**SMX3 Small nuclear ribonucleoprotein F in Saccharomyces cerevisiae**

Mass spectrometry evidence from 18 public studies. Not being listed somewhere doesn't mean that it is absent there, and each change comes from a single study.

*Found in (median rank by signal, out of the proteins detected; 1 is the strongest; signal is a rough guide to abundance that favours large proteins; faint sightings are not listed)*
cultured cells | #2300 of 4200 (13 studies, middle half 2000 to 2500)

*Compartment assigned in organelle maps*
nucleus | yeast cells

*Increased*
clarified lysate of Saccharomyces cerevisiae BY4742 cells from log-phase culture; desiccated and rehydrated soluble fraction vs total lysate: 1.6-fold (n=3)

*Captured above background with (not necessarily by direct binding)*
anti-HA pull-downs from Saccharomyces cerevisiae cell lysates; HA-PUB1 WT pull-down vs background control pull-down: 3.5-fold (n=5)
TAP-tag purifications from Saccharomyces cerevisiae cells vs total protein extract of Saccharomyces cerevisiae cells; Lsm7-TAP pull-down vs total extract: quantified only in Lsm7 pull-down (n=3)
TAP pull-downs from Saccharomyces cerevisiae BY4741 cells grown in YPD; Prp43-TAP pull-down vs untagged control pull-down: 13-fold (n=4)
anti-FLAG pull-downs from Saccharomyces cerevisiae cells; FLAG-tagged Jlp2 pull-down vs HA-tagged Jlp2 control: 8.8-fold (n=4)